**Gallus gallus MAP2K6 (Protein kinase domain-containing protein)**

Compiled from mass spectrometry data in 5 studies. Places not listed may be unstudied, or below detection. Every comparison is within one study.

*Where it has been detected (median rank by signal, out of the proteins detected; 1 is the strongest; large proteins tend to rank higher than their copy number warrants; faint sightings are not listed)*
breast muscle: #620 of 1300 (1 study)
brain: #1800 of 6300 (1 study)
chondrogenic micromass culture: #2100 of 5900 (1 study)
midbrain: #2600 of 5800 (1 study)
liver: #3100 of 5300 (1 study)